# Oryza sativa BP-73 – SAP-like protein BP-73

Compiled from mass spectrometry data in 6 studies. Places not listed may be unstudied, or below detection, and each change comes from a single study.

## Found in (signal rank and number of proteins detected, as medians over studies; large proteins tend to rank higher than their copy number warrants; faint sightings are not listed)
leaf | #1200 of 4500 (4 studies, 410 to 1900)
seedling | #2300 of 4200 (1 study)
seed | #3400 of 6000 (1 study)

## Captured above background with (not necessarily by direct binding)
pull-down from GPX1-overexpressing line vs wild type [pull-downs from native extracts of 2-week-old rice seedlings]: 3.7-fold (n=3)

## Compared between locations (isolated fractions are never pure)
seed vs leaf [Oryza sativa]: 2.4-fold higher (n=3)